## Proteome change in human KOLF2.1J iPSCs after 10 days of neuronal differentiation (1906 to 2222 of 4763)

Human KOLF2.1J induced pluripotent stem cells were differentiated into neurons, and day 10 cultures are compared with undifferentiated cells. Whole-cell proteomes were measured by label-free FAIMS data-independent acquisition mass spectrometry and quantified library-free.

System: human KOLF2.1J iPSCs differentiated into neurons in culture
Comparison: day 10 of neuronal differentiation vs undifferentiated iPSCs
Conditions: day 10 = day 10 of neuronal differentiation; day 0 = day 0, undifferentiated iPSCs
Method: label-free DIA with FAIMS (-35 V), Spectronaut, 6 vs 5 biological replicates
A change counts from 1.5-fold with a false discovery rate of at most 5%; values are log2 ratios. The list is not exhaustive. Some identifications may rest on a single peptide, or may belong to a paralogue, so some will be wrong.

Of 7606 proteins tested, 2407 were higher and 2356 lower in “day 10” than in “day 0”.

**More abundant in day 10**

| gene | protein | log2 ratio | consistent replicates |
| --- | --- | --- | --- |
| MAPK10 | Stress-activated protein kinase JNK | +2.0 | 6/6 |
| ATP6V1E1 | V-type proton ATPase subunit E 1 | +2.0 | 6/6 |
| ELFN1 | Protein ELFN1 | +2.0 | 6/6 |
| OXR1 | Oxidation resistance protein 1 | +2.0 | 6/6 |
| DNAJC5 | DnaJ homolog subfamily C member 5 | +2.0 | 6/6 |
| CDC42BPA | Serine/threonine-protein kinase MRCK alpha | +2.0 | 6/6 |
| DAAM1 | Disheveled-associated activator of morphogenesis 1 | +2.0 | 6/6 |
| ABR | Active breakpoint cluster region-related protein | +2.0 | 6/6 |
| SLC25A11 | Mitochondrial 2-oxoglutarate/malate carrier protein | +2.0 | 6/6 |
| ACP2 | Lysosomal acid phosphatase | +1.9 | 6/6 |
| SBF2 | Myotubularin-related protein 13 | +1.9 | 6/6 |
| RALY | RNA-binding protein Raly | +1.9 | 6/6 |
| CHD3 | Chromodomain-helicase-DNA-binding protein 3 | +1.9 | 6/6 |
| SDCBP | Syntenin-1 | +1.9 | 6/6 |
| TCAF1 | TRPM8 channel-associated factor 1 | +1.9 | 6/6 |
| NAGLU | Alpha-N-acetylglucosaminidase | +1.9 | 6/6 |
| MSANTD7 | Myb/SANT-like DNA-binding domain-containing protein 7 | +1.9 | 6/6 |
| RABL2B | Rab-like protein 2B | +1.9 | 6/6 |
| PGLS | 6-phosphogluconolactonase | +1.9 | 6/6 |
| NAGK | N-acetyl-D-glucosamine kinase | +1.9 | 6/6 |
| SOS2 | Son of sevenless homolog 2 | +1.9 | 6/6 |
| ANKRD50 | Ankyrin repeat domain-containing protein 50 | +1.9 | 6/6 |
| NDST2 | Bifunctional heparan sulfate N-deacetylase/N-sulfotransferase 2 | +1.9 | 6/6 |
| FUT8 | Alpha-(1,6)-fucosyltransferase | +1.9 | 6/6 |
| IMPA1 | Inositol monophosphatase 1 | +1.9 | 6/6 |
| DOT1L | Histone-lysine N-methyltransferase, H3 lysine-79 specific | +1.9 | 6/6 |
| PCDHGA11/PCDHGA10 | Protocadherin gamma-A11 | +1.9 | 6/6 |
| SLC39A6 | Zinc transporter ZIP6 | +1.9 | 6/6 |
| SDK2 | Protein sidekick-2 | +1.9 | 6/6 |
| BIN1 | Myc box-dependent-interacting protein 1 | +1.9 | 6/6 |
| SLC27A4 | Long-chain fatty acid transport protein 4 | +1.9 | 6/6 |
| SLC44A5 | Choline transporter-like protein 5 | +1.9 | 6/6 |
| ABCB10 | ATP-binding cassette sub-family B member 10, mitochondrial | +1.9 | 6/6 |
| MAGI3 | Membrane-associated guanylate kinase, WW and PDZ domain-containing protein 3 | +1.9 | 6/6 |
| SHD | SH2 domain-containing adapter protein D | +1.9 | 6/6 |
| ST8SIA3 | Alpha-N-acetylneuraminate alpha-2,8-sialyltransferase ST8SIA3 | +1.9 | 6/6 |
| SLC8A1 | Sodium/calcium exchanger 1 | +1.9 | 4/4 |
| SYNGAP1 | Ras/Rap GTPase-activating protein SynGAP | +1.9 | 6/6 |
| ABHD13 | Protein ABHD13 | +1.9 | 5/5 |
| ABHD11 | sn-1-specific diacylglycerol lipase ABHD11 | +1.9 | 5/6 |
| CLGN | Calmegin | +1.9 | 6/6 |
| SPRY2 | Protein sprouty homolog 2 | +1.9 | 6/6 |
| PLCH2 | 1-phosphatidylinositol 4,5-bisphosphate phosphodiesterase eta-2 | +1.9 | 6/6 |
| TSPAN14 | Tetraspanin-14 | +1.9 | 6/6 |
| MON1A | Vacuolar fusion protein MON1 homolog A | +1.9 | 6/6 |
| TBC1D10B | TBC1 domain family member 10B | +1.9 | 6/6 |
| OBSL1 | Obscurin-like protein 1 | +1.9 | 6/6 |
| EEIG2 | EEIG family member 2 | +1.9 | 6/6 |
| ACTB | Actin, cytoplasmic 1 | +1.9 | 6/6 |
| ISL2 | Insulin gene enhancer protein ISL-2 | +1.9 | 6/6 |
| VAT1L | Synaptic vesicle membrane protein VAT-1 homolog-like | +1.9 | 6/6 |
| CLASP2 | Cytoplasmic linker associated protein 2 | +1.9 | 6/6 |
| SYT13 | Synaptotagmin-13 | +1.9 | 6/6 |
| RAP2A | Ras-related protein Rap-2a | +1.9 | 6/6 |
| CYB5D2 | Neuferricin | +1.9 | 5/5 |
| ACADM | Medium-chain specific acyl-CoA dehydrogenase, mitochondrial | +1.9 | 6/6 |
| ATP5PF | ATP synthase peripheral stalk subunit F6, mitochondrial | +1.9 | 6/6 |
| WRNIP1 | ATPase WRNIP1 | +1.9 | 6/6 |
| MARK4 | MAP/microtubule affinity-regulating kinase 4 | +1.9 | 6/6 |
| DUSP19 | Dual specificity protein phosphatase 19 | +1.9 | 6/6 |
| ATP8B2 | Phospholipid-transporting ATPase ID | +1.9 | 6/6 |
| PYGB | Glycogen phosphorylase, brain form | +1.9 | 6/6 |
| ELOVL4 | Very long chain fatty acid elongase 4 | +1.9 | 3/3 |
| OSBPL8 | Oxysterol-binding protein-related protein 8 | +1.9 | 6/6 |
| CRIP2 | Cysteine-rich protein 2 | +1.9 | 6/6 |
| NPM1 | Nucleophosmin | +1.9 | 6/6 |
| CCDC50 | Coiled-coil domain-containing protein 50 | +1.9 | 6/6 |
| DOP1B | Protein DOP1B | +1.9 | 6/6 |
| DPP8 | Dipeptidyl peptidase 8 | +1.9 | 6/6 |
| CDC42BPB | Serine/threonine-protein kinase MRCK beta | +1.9 | 6/6 |
| VEZT | Vezatin | +1.9 | 6/6 |
| SGTB | Small glutamine-rich tetratricopeptide repeat-containing protein beta | +1.9 | 6/6 |
| SLC22A17 | Solute carrier family 22 member 17 | +1.9 | 6/6 |
| MTG1 | Mitochondrial ribosome-associated GTPase 1 | +1.9 | 6/6 |
| KIF21A | Kinesin-like protein KIF21A | +1.9 | 6/6 |
| SOS1 | Son of sevenless homolog 1 | +1.8 | 6/6 |
| CA4 | Carbonic anhydrase 4 | +1.8 | 6/6 |
| MAPDA | N6-Methyl-AMP deaminase | +1.8 | 6/6 |
| TRIM46 | Tripartite motif-containing protein 46 | +1.8 | 6/6 |
| CCDC120 | Coiled-coil domain-containing protein 120 | +1.8 | 6/6 |
| SH3BP5L | SH3 domain-binding protein 5-like | +1.8 | 6/6 |
| TAB3 | TGF-beta-activated kinase 1 and MAP3K7-binding protein 3 | +1.8 | 6/6 |
| ALAD | Delta-aminolevulinic acid dehydratase | +1.8 | 6/6 |
| PACS1 | Phosphofurin acidic cluster sorting protein 1 | +1.8 | 6/6 |
| NDEL1 | Nuclear distribution protein nudE-like 1 | +1.8 | 6/6 |
| PAK2 | Serine/threonine-protein kinase PAK 2 | +1.8 | 6/6 |
| MLLT3 | Protein AF-9 | +1.8 | 6/6 |
| PFN2 | Profilin-2 | +1.8 | 6/6 |
| RASSF4 | Ras association domain-containing protein 4 | +1.8 | 6/6 |
| BTBD9 | BTB/POZ domain-containing protein 9 | +1.8 | 4/4 |
| BEND5 | BEN domain-containing protein 5 | +1.8 | 6/6 |
| DYNLRB1 | Dynein light chain roadblock-type 1 | +1.8 | 6/6 |
| KIDINS220 | Kinase D-interacting substrate of 220 kDa | +1.8 | 6/6 |
| MCF2L | Guanine nucleotide exchange factor DBS | +1.8 | 6/6 |
| KIAA1217 | Sickle tail protein homolog | +1.8 | 6/6 |
| SGSM3 | Small G protein signaling modulator 3 | +1.8 | 6/6 |
| UBASH3B | Ubiquitin-associated and SH3 domain-containing protein B | +1.8 | 6/6 |
| CKAP2L | Cytoskeleton-associated protein 2-like | +1.8 | 2/2 |
| SERINC3 | Serine incorporator 3 | +1.8 | 5/5 |
| ABL2 | Tyrosine-protein kinase ABL2 | +1.8 | 6/6 |
| NBEA | Neurobeachin | +1.8 | 6/6 |
| HIPK2 | Homeodomain-interacting protein kinase 2 | +1.8 | 6/6 |
| RAB1B | Ras-related protein Rab-1B | +1.8 | 6/6 |
| SIRPA/SIRPB1 | Tyrosine-protein phosphatase non-receptor type substrate 1 | +1.8 | 6/6 |
| MACROH2A1 | Core histone macro-H2A.1 | +1.8 | 6/6 |
| ACVR1B | Activin receptor type-1B | +1.8 | 6/6 |
| CAB39L | Calcium-binding protein 39-like | +1.8 | 6/6 |
| PACC1 | Proton-activated chloride channel | +1.8 | 6/6 |
| DNAJB14 | DnaJ homolog subfamily B member 14 | +1.8 | 6/6 |
| BACC1 | BPTF-associated chromatin complex component 1 | +1.8 | 6/6 |
| HSDL1 | Inactive hydroxysteroid dehydrogenase-like protein 1 | +1.8 | 6/6 |
| VIM | Vimentin | +1.8 | 6/6 |
| CCDC127 | Coiled-coil domain-containing protein 127 | +1.8 | 6/6 |
| RIMS2 | Regulating synaptic membrane exocytosis 2 | +1.8 | 6/6 |
| DTD1 | D-aminoacyl-tRNA deacylase 1 | +1.8 | 6/6 |
| TMEM201 | Transmembrane protein 201 | +1.8 | 6/6 |
| MAPK8 | Mitogen-activated protein kinase 8 | +1.8 | 6/6 |
| TMTC2 | Protein O-mannosyl-transferase TMTC2 | +1.8 | 6/6 |
| GNB1 | Guanine nucleotide-binding protein G(I)/G(S)/G(T) subunit beta-1 | +1.8 | 6/6 |
| VPS11 | Vacuolar protein sorting-associated protein 11 homolog | +1.8 | 6/6 |
| TGFBR1 | TGF-beta receptor type-1 | +1.8 | 6/6 |
| PCYOX1 | Prenylcysteine oxidase 1 | +1.8 | 6/6 |
| PLD3 | 5'-3' exonuclease PLD3 | +1.8 | 6/6 |
| DYNC1LI2 | Cytoplasmic dynein 1 light intermediate chain 2 | +1.8 | 6/6 |
| APBA2 | Amyloid-beta A4 precursor protein-binding family A member 2 | +1.8 | 6/6 |
| NOL4L | Nucleolar protein 4 like | +1.8 | 6/6 |
| LNPEP | Leucyl-cystinyl aminopeptidase | +1.8 | 6/6 |
| PPP1R21 | Protein phosphatase 1 regulatory subunit 21 | +1.8 | 6/6 |
| PTPN1 | Tyrosine-protein phosphatase non-receptor type 1 | +1.8 | 6/6 |
| CCDC22 | Coiled-coil domain-containing protein 22 | +1.8 | 6/6 |
| SLC25A22 | Mitochondrial glutamate carrier 1 | +1.8 | 6/6 |
| HKDC1 | Hexokinase HKDC1 | +1.8 | 6/6 |
| CCP110 | Centriolar coiled-coil protein of 110 kDa | +1.8 | 6/6 |
| SLC25A14 | Brain mitochondrial carrier protein 1 | +1.8 | 6/6 |
| DMWD | Dystrophia myotonica WD repeat-containing protein | +1.8 | 6/6 |
| SEPTIN11 | Septin-11 | +1.8 | 6/6 |
| TUBB | Tubulin beta chain | +1.8 | 6/6 |
| LYPLA2 | Acyl-protein thioesterase 2 | +1.8 | 5/5 |
| RAB8B | Ras-related protein Rab-8B | +1.8 | 6/6 |
| PIP4K2B | Phosphatidylinositol 5-phosphate 4-kinase type-2 beta | +1.8 | 6/6 |
| CAP2 | Adenylyl cyclase-associated protein 2 | +1.8 | 6/6 |
| DCTN6 | Dynactin subunit 6 | +1.8 | 6/6 |
| SCUBE1 | Signal peptide, CUB and EGF-like domain-containing protein 1 | +1.8 | 6/6 |
| AIP | AH receptor-interacting protein | +1.8 | 6/6 |
| TRAF6 | TNF receptor-associated factor 6 | +1.8 | 6/6 |
| LRRTM4 | Leucine-rich repeat transmembrane neuronal protein 4 | +1.8 | 6/6 |
| FSCN1 | Fascin | +1.8 | 6/6 |
| PEX11B | Peroxisomal membrane protein 11B | +1.8 | 6/6 |
| DCTN2 | Dynactin subunit 2 | +1.8 | 6/6 |
| RUNX1T1 | Protein CBFA2T1 | +1.7 | 6/6 |
| RC3H2 | Roquin-2 | +1.7 | 6/6 |
| ENGASE | Cytosolic endo-beta-N-acetylglucosaminidase | +1.7 | 6/6 |
| EEF1D | Elongation factor 1-delta | +1.7 | 6/6 |
| H2AC4/H2AC11/H2AC7/… | Histone H2A type 1-B/E | +1.7 | 6/6 |
| ZNF250 | Zinc finger protein 250 | +1.7 | 5/5 |
| CADM4 | Cell adhesion molecule 4 | +1.7 | 6/6 |
| SDSL | Serine dehydratase-like | +1.7 | 6/6 |
| NATD1 | Protein NATD1 | +1.7 | 6/6 |

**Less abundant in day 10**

| gene name | protein name | log2 ratio | consistent replicates |
| --- | --- | --- | --- |
| HNRNPF | Heterogeneous nuclear ribonucleoprotein F | -1.6 | 6/6 |
| UBE2E1 | Ubiquitin-conjugating enzyme E2 E1 | -1.6 | 6/6 |
| ETV3 | ETS translocation variant 3 | -1.6 | 3/3 |
| P4HA2 | Prolyl 4-hydroxylase subunit alpha-2 | -1.6 | 6/6 |
| RBM28 | RNA-binding protein 28 | -1.6 | 6/6 |
| NCL | Nucleolin | -1.6 | 6/6 |
| ELP1 | Elongator complex protein 1 | -1.6 | 6/6 |
| RFC3 | Replication factor C subunit 3 | -1.6 | 6/6 |
| AASS | Alpha-aminoadipic semialdehyde synthase, mitochondrial | -1.6 | 6/6 |
| ZNF69 | Zinc finger protein 69 | -1.6 | 5/5 |
| CCDC6 | Coiled-coil domain-containing protein 6 | -1.6 | 6/6 |
| RPS19BP1 | Active regulator of SIRT1 | -1.6 | 6/6 |
| SETD6 | N-lysine methyltransferase SETD6 | -1.6 | 6/6 |
| ADSS2 | Adenylosuccinate synthetase isozyme 2 | -1.6 | 6/6 |
| POLR1A | DNA-directed RNA polymerase I subunit RPA1 | -1.6 | 6/6 |
| YES1 | Tyrosine-protein kinase Yes | -1.6 | 6/6 |
| DDX28 | Probable ATP-dependent RNA helicase DDX28 | -1.6 | 6/6 |
| PMS1 | PMS1 protein homolog 1 | -1.6 | 6/6 |
| RWDD1 | RWD domain-containing protein 1 | -1.6 | 3/3 |
| USP16 | Ubiquitin carboxyl-terminal hydrolase 16 | -1.6 | 6/6 |
| ITPR2 | Inositol 1,4,5-trisphosphate-gated calcium channel ITPR2 | -1.6 | 5/5 |
| FAM217B | Protein FAM217B | -1.6 | 6/6 |
| ANKHD1-EIF4EBP3 | ANKHD1-EIF4EBP3 readthrough | -1.6 | 5/5 |
| CDK5RAP1 | Mitochondrial tRNA methylthiotransferase CDK5RAP1 | -1.6 | 6/6 |
| GRPEL2 | GrpE protein homolog 2, mitochondrial | -1.6 | 6/6 |
| QTRT2 | Queuine tRNA-ribosyltransferase accessory subunit 2 | -1.6 | 6/6 |
| ROR1 | Inactive tyrosine-protein kinase transmembrane receptor ROR1 | -1.6 | 6/6 |
| TTC39C | Tetratricopeptide repeat protein 39C | -1.6 | 6/6 |
| METTL1 | tRNA (guanine-N(7)-)-methyltransferase | -1.6 | 6/6 |
| RPL28 | Large ribosomal subunit protein eL28 | -1.6 | 6/6 |
| TMEM165 | Putative divalent cation/proton antiporter TMEM165 | -1.6 | 3/3 |
| UNC119B | Protein unc-119 homolog B | -1.6 | 6/6 |
| KANK1 | KN motif and ankyrin repeat domain-containing protein 1 | -1.6 | 3/3 |
| CWF19L2 | CWF19-like protein 2 | -1.6 | 6/6 |
| ATP1A1 | Sodium/potassium-transporting ATPase subunit alpha-1 | -1.6 | 6/6 |
| BRIX1 | Ribosome biogenesis protein BRX1 homolog | -1.6 | 6/6 |
| UTP23 | rRNA-processing protein UTP23 homolog | -1.6 | 6/6 |
| CASKIN2 | Caskin-2 | -1.6 | 5/5 |
| MRPL54 | Large ribosomal subunit protein mL54 | -1.6 | 5/5 |
| ZBTB43 | Zinc finger and BTB domain-containing protein 43 | -1.6 | 3/3 |
| HPRT1 | Hypoxanthine-guanine phosphoribosyltransferase | -1.6 | 6/6 |
| RPLP2 | Large ribosomal subunit protein P2 | -1.6 | 6/6 |
| SRFBP1 | Serum response factor-binding protein 1 | -1.6 | 6/6 |
| NOL6 | Nucleolar protein 6 | -1.6 | 6/6 |
| AGGF1 | Angiogenic factor with G patch and FHA domains 1 | -1.6 | 5/5 |
| ISLR2 | Immunoglobulin superfamily containing leucine-rich repeat protein 2 | -1.6 | 6/6 |
| TIMMDC1 | Complex I assembly factor TIMMDC1, mitochondrial | -1.6 | 6/6 |
| DDX51 | ATP-dependent RNA helicase DDX51 | -1.6 | 6/6 |
| MTREX | Exosome RNA helicase MTR4 | -1.6 | 6/6 |
| NUFIP2 | FMR1-interacting protein NUFIP2 | -1.6 | 6/6 |
| NSUN6 | tRNA (cytosine(72)-C(5))-methyltransferase NSUN6 | -1.6 | 6/6 |
| PDE3B | cGMP-inhibited 3',5'-cyclic phosphodiesterase 3B | -1.6 | 5/5 |
| TCEAL2 | Transcription elongation factor A protein-like 2 | -1.6 | 6/6 |
| SNX8 | Sorting nexin-8 | -1.6 | 6/6 |
| ZFP36L1 | mRNA decay activator protein ZFP36L1 | -1.6 | 4/4 |
| TTLL12 | Tubulin--tyrosine ligase-like protein 12 | -1.6 | 6/6 |
| RIPK1 | Receptor-interacting serine/threonine-protein kinase 1 | -1.6 | 6/6 |
| MANBA | Beta-mannosidase | -1.6 | 6/6 |
| FHL3 | Four and a half LIM domains protein 3 | -1.6 | 3/3 |
| ARG1 | Arginase-1 | -1.6 | 5/5 |
| ASTE1 | Single-strand DNA endonuclease ASTE1 | -1.6 | 6/6 |
| DDHD1 | Phospholipase DDHD1 | -1.6 | 3/3 |
| SKIL | Ski-like protein | -1.6 | 4/4 |
| RRS1 | Ribosome biogenesis regulatory protein homolog | -1.6 | 6/6 |
| TCF7L1 | Transcription factor 7-like 1 | -1.6 | 2/2 |
| PDP2 | [Pyruvate dehydrogenase [acetyl-transferring]]-phosphatase 2, mitochondrial | -1.6 | 6/6 |
| PDZD4 | PDZ domain-containing protein 4 | -1.6 | 6/6 |
| IDS | Iduronate 2-sulfatase | -1.6 | 6/6 |
| BCL9 | B-cell CLL/lymphoma 9 protein | -1.6 | 4/4 |
| PIAS3 | E3 SUMO-protein ligase PIAS3 | -1.6 | 5/5 |
| GEMIN4 | Gem-associated protein 4 | -1.6 | 6/6 |
| ABCF2 | ATP-binding cassette sub-family F member 2 | -1.6 | 6/6 |
| RBPJ | Recombining binding protein suppressor of hairless | -1.6 | 6/6 |
| TPM1 | Tropomyosin alpha-1 chain | -1.6 | 6/6 |
| GFPT2 | Glutamine--fructose-6-phosphate aminotransferase [isomerizing] 2 | -1.6 | 5/5 |
| MTHFD1L | Monofunctional C1-tetrahydrofolate synthase, mitochondrial | -1.6 | 6/6 |
| STXBP3 | Syntaxin-binding protein 3 | -1.6 | 6/6 |
| HAUS5 | HAUS augmin-like complex subunit 5 | -1.6 | 6/6 |
| ALKBH7 | Alpha-ketoglutarate-dependent dioxygenase alkB homolog 7, mitochondrial | -1.5 | 4/4 |
| EIF4G1 | Eukaryotic translation initiation factor 4 gamma 1 | -1.5 | 6/6 |
| RPS4X | Small ribosomal subunit protein eS4, X isoform | -1.5 | 6/6 |
| ORC3 | Origin recognition complex subunit 3 | -1.5 | 6/6 |
| ZW10 | Centromere/kinetochore protein zw10 homolog | -1.5 | 6/6 |
| NOP9 | Nucleolar protein 9 | -1.5 | 6/6 |
| METTL5 | rRNA N(6)-adenosine-methyltransferase METTL5 | -1.5 | 6/6 |
| RIOK2 | Serine/threonine-protein kinase RIO2 | -1.5 | 6/6 |
| PFKFB2 | 6-phosphofructo-2-kinase/fructose-2,6-bisphosphatase 2 | -1.5 | 6/6 |
| SEMA3A | Semaphorin-3A | -1.5 | 5/6 |
| GIGYF1 | GRB10-interacting GYF protein 1 | -1.5 | 6/6 |
| CPZ | Carboxypeptidase Z | -1.5 | 3/3 |
| RPS19 | Small ribosomal subunit protein eS19 | -1.5 | 6/6 |
| GIGYF2 | GRB10-interacting GYF protein 2 | -1.5 | 6/6 |
| EPHB4 | Ephrin type-B receptor 4 | -1.5 | 2/2 |
| NAA16 | N-alpha-acetyltransferase 16, NatA auxiliary subunit | -1.5 | 6/6 |
| CDK6 | Cyclin-dependent kinase 6 | -1.5 | 6/6 |
| SPATS2L | SPATS2-like protein | -1.5 | 6/6 |
| RPS10 | Small ribosomal subunit protein eS10 | -1.5 | 6/6 |
| SERBP1 | SERPINE1 mRNA-binding protein 1 | -1.5 | 6/6 |
| MIPEP | Mitochondrial intermediate peptidase | -1.5 | 6/6 |
| CDC73 | Parafibromin | -1.5 | 6/6 |
| SYNJ2BP | Synaptojanin-2-binding protein | -1.5 | 6/6 |
| PPIF | Peptidyl-prolyl cis-trans isomerase F, mitochondrial | -1.5 | 6/6 |
| GMPS | GMP synthase [glutamine-hydrolyzing] | -1.5 | 6/6 |
| RPL23A | Large ribosomal subunit protein uL23 | -1.5 | 6/6 |
| ANP32E | Acidic leucine-rich nuclear phosphoprotein 32 family member E | -1.5 | 6/6 |
| FBXO3 | F-box only protein 3 | -1.5 | 6/6 |
| ADSL | Adenylosuccinate lyase | -1.5 | 6/6 |
| TXNDC5 | Thioredoxin domain-containing protein 5 | -1.5 | 6/6 |
| PABPC1L2A | Polyadenylate-binding protein 1-like 2 | -1.5 | 6/6 |
| RPA3 | Replication protein A 14 kDa subunit | -1.5 | 6/6 |
| DDX31 |  | -1.5 | 6/6 |
| PAXIP1 | PAX-interacting protein 1 | -1.5 | 6/6 |
| UTP4 | U3 small nucleolar RNA-associated protein 4 homolog | -1.5 | 6/6 |
| ILRUN | Protein ILRUN | -1.5 | 4/4 |
| HUS1 | Checkpoint protein HUS1 | -1.5 | 6/6 |
| TP53 | Cellular tumor antigen p53 | -1.5 | 4/4 |
| MEX3C | RNA-binding E3 ubiquitin-protein ligase MEX3C | -1.5 | 6/6 |
| DNTTIP2 | Deoxynucleotidyltransferase terminal-interacting protein 2 | -1.5 | 6/6 |
| HPS3 | BLOC-2 complex member HPS3 | -1.5 | 5/5 |
| FADD | FAS-associated death domain protein | -1.5 | 2/2 |
| NOM1 | Nucleolar MIF4G domain-containing protein 1 | -1.5 | 6/6 |
| WDR43 | WD repeat-containing protein 43 | -1.5 | 6/6 |
| ZNF444 | Zinc finger protein 444 | -1.5 | 5/5 |
| HEBP1 | Heme-binding protein 1 | -1.5 | 6/6 |
| RPL7L1 | Ribosomal protein uL30-like | -1.5 | 6/6 |
| CLINT1 | Clathrin interactor 1 | -1.5 | 6/6 |
| FKBP4 | Peptidyl-prolyl cis-trans isomerase FKBP4 | -1.5 | 6/6 |
| ALG6 | Dolichyl pyrophosphate Man9GlcNAc2 alpha-1,3-glucosyltransferase | -1.5 | 2/2 |
| CEBPB | CCAAT/enhancer-binding protein beta | -1.5 | 6/6 |
| MTHFD1 | C-1-tetrahydrofolate synthase, cytoplasmic | -1.5 | 6/6 |
| TAGLN2 | Transgelin-2 | -1.5 | 6/6 |
| ARFIP1 | Arfaptin-1 | -1.5 | 6/6 |
| SPTLC1 | Serine palmitoyltransferase 1 | -1.5 | 6/6 |
| BLOC1S6 | Biogenesis of lysosome-related organelles complex 1 subunit 6 | -1.5 | 3/3 |
| ARK2N | Protein ARK2N | -1.5 | 6/6 |
| PARD6B | Partitioning defective 6 homolog beta | -1.5 | 6/6 |
| TBP | TATA-box-binding protein | -1.5 | 5/5 |
| VSNL1 | Visinin-like protein 1 | -1.5 | 6/6 |
| LLPH | Protein LLP homolog | -1.5 | 6/6 |
| TRABD | TraB domain-containing protein | -1.5 | 6/6 |
| UTP25 | U3 small nucleolar RNA-associated protein 25 homolog | -1.5 | 5/5 |
| ABCE1 | ATP-binding cassette sub-family E member 1 | -1.5 | 6/6 |
| SHC1 | SHC-transforming protein 1 | -1.5 | 6/6 |
| ZNHIT2 | Zinc finger HIT domain-containing protein 2 | -1.5 | 6/6 |
| RBM19 | Probable RNA-binding protein 19 | -1.5 | 6/6 |
| IMPDH2 | Inosine-5'-monophosphate dehydrogenase 2 | -1.5 | 6/6 |
| FTSJ1 | tRNA (cytidine(32)/guanosine(34)-2'-O)-methyltransferase | -1.5 | 6/6 |
| NCAPG2 | Condensin-2 complex subunit G2 | -1.5 | 6/6 |
| PIK3R2 | Phosphatidylinositol 3-kinase regulatory subunit beta | -1.5 | 6/6 |
| XRN2 | 5'-3' exoribonuclease 2 | -1.5 | 6/6 |
| HMGCS1 | Hydroxymethylglutaryl-CoA synthase, cytoplasmic | -1.5 | 6/6 |
| STAT5B | Signal transducer and activator of transcription 5B | -1.5 | 6/6 |
| FAM193B | Protein FAM193B | -1.5 | 6/6 |
| NCAPD3 | Condensin-2 complex subunit D3 | -1.5 | 5/6 |
| HSPBP1 | Hsp70-binding protein 1 | -1.5 | 6/6 |
| ARMCX2 | Armadillo repeat-containing X-linked protein 2 | -1.5 | 6/6 |
| CDK5RAP2 | CDK5 regulatory subunit-associated protein 2 | -1.5 | 6/6 |
| INO80D | INO80 complex subunit D | -1.5 | 3/3 |
| TM9SF4 | Transmembrane 9 superfamily member 4 | -1.5 | 4/4 |